**7-OH-(Mono-methyl-octyl) phthalate**

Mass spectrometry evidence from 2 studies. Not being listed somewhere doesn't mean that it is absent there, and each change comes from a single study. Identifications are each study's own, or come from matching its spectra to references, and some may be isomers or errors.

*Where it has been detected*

- urine (Homo sapiens); 1 study
- blood (Homo sapiens); 1 study
- blood plasma (Homo sapiens); 1 study